== Split-TurboID proximity proteome between endosomes and mitochondria in human HEK293 cells at steady state ==

Split-TurboID divides the biotin ligase TurboID into two inactive halves. Here one half was fused to the endosomal GTPase RAB5C and the other to the mitochondrial outer-membrane protein SAMM50, so biotinylation should occur mainly where endosomes and mitochondria come into contact. HEK293 cells expressing both halves were given biotin for 4 hours, and biotinylated proteins were captured on streptavidin. Cells expressing only the SAMM50 half served as the background control.

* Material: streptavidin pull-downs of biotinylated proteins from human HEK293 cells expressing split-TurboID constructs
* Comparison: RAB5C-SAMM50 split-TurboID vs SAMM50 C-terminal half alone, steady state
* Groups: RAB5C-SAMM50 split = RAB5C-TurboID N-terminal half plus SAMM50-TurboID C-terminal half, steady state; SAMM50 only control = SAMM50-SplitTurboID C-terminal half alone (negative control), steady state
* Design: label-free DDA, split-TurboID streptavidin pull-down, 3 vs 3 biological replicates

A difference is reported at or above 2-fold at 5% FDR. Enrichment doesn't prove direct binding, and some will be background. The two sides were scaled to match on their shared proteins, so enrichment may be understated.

Of 750 proteins compared, 79 were enriched.

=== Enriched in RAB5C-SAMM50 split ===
* RAB5C | 61-fold

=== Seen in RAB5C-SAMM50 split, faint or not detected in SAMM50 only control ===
* MAD2L1 | 3/3 replicates
* AHNAK | 3/3 replicates
* TMED10 | 3/3 replicates
* RAB6A/RAB6D/RAB6B/… | 3/3 replicates
* DDX19A/DDX19B | 3/3 replicates
* SMARCA5/SMARCA1 | 3/3 replicates
* RPS5 | 3/3 replicates
* ATP5MG/ATP5MGL | 3/3 replicates
* RIPK1 | 3/3 replicates
* COPA | 3/3 replicates
* SRM | 3/3 replicates
* NT5DC2 | 3/3 replicates
* POP1 | 3/3 replicates
* MCM3AP | 3/3 replicates
* NARS2 | 3/3 replicates
* PPP6C | 3/3 replicates
* DRG2 | 3/3 replicates
* PSMF1 | 3/3 replicates
* MRPL13 | 3/3 replicates
* SNRPD3 | 3/3 replicates
* ARL6IP5 | 3/3 replicates
* ALDH2 | 3/3 replicates
* TRNT1 | 3/3 replicates
* TOMM40 | 3/3 replicates
* RO60 | 3/3 replicates
* CSNK1E/CSNK1D | 3/3 replicates
* PSMC3 | 3/3 replicates
* PSPC1 | 3/3 replicates
* EIF3L | 3/3 replicates
* QSER1 | 3/3 replicates
* MCMBP | 3/3 replicates
* PYCR3 | 3/3 replicates
* COPG1 | 3/3 replicates
* ANKRD17 | 3/3 replicates
* MRPL37 | 3/3 replicates
* ACLY | 3/3 replicates
* SMAP1 | 3/3 replicates
* RAB21 | 3/3 replicates
* DHX30 | 3/3 replicates
* NASP | 3/3 replicates
* AASS | 3/3 replicates
* ADNP | 3/3 replicates
* NSA2 | 3/3 replicates
* GMPPA | 3/3 replicates
* TMEM209 | 3/3 replicates
* HMGCS1 | 3/3 replicates
* AP3M1 | 3/3 replicates
* PPP1CC/PPP1CB/PPP1CA | 3/3 replicates
* RUVBL1 | 3/3 replicates
* NDUFV1 | 3/3 replicates
* SMG7 | 3/3 replicates
* ABCB7 | 3/3 replicates
* BIRC6 | 3/3 replicates
* AP2M1 | 3/3 replicates
* QTRT2 | 3/3 replicates
* ACAA2 | 3/3 replicates
* OTUD4 | 3/3 replicates
* NCCRP1 | 3/3 replicates
* TIMM44 | 3/3 replicates
* APTX | 3/3 replicates
* DNAJC11 | 3/3 replicates
* UTP6 | 3/3 replicates
* ALYREF | 3/3 replicates
* EDC3 | 3/3 replicates
* OGT | 3/3 replicates
* SNAP47 | 3/3 replicates
* ARID1B | 3/3 replicates
* PIK3C2A | 3/3 replicates
* SAFB | 3/3 replicates
* SYNRG | 3/3 replicates
* CKB | 3/3 replicates
* LARP1 | 3/3 replicates
* SRRM2 | 3/3 replicates
* IMMT | 3/3 replicates
* MPV17 | 3/3 replicates
* RAF1 | 3/3 replicates
* CEP170 | 3/3 replicates
* GTF3C1 | 3/3 replicates

RAB5C, the endosomal bait, is strongly enriched as expected. Several proteins enriched with the reconstituted ligase belong to early secretory and Golgi vesicle traffic, including TMED10, RAB6 and the coatomer subunits COPA and COPG1. Proteins listed as only in test were not detected in the control pull-downs, so their fold change cannot be estimated.